**TPS25 Terpenoid synthase 25, Arabidopsis thaliana**

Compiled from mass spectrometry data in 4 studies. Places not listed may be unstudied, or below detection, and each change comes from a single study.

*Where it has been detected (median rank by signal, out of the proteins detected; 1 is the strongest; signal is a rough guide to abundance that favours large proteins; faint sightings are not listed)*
• root; rank 2500 of 6600 (3 studies, 1300 to 4400)

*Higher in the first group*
• nitrogen starvation vs control with nitrogen [Arabidopsis thaliana Col-0 plants]: 2.7x (n=4)
• nitrogen starvation vs control with nitrogen, in atg5 knockout [Arabidopsis thaliana plants]: 1.6x (n=4)
• nitrogen starvation vs control with nitrogen, in atg7 knockout [Arabidopsis thaliana plants]: 2.6x (n=4)
• nitrogen starvation vs control with nitrogen, in atg8 nine-gene mutant [Arabidopsis thaliana plants]: 2.1x (n=4)

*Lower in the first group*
• proUBQ10::sfGFP-MfnG (OMY-producing) vs wild type [roots of 14-day-old Arabidopsis thaliana seedlings grown on MS Gelzan plates]: 2.5x (n=3)